At4g00300 – Malectin-like domain-containing protein in Arabidopsis thaliana

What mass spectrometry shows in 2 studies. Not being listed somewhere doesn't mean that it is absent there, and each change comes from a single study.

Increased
* 12-day-old Arabidopsis thaliana seedlings | snap33-1 mutant vs wild type | 4.7-fold (n=3)

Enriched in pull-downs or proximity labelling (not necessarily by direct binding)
* anti-GFP pull-downs from rosettes of 5-week-old Arabidopsis thaliana Col-0 plants | FER-GFP pull-down vs Lti6b-GFP pull-down, untreated | quantified only in FER untreated (n=4)
* anti-GFP pull-downs from rosettes of 5-week-old Arabidopsis thaliana Col-0 plants | FER-GFP pull-down vs Lti6b-GFP pull-down, both infected with powdery mildew | quantified only in FER mildew (n=4)
* anti-GFP pull-downs from rosettes of 5-week-old Arabidopsis thaliana Col-0 plants | FER-GFP pull-down vs Lti6b-GFP pull-down, both Silwet mock treated | quantified only in FER Silwet (n=4)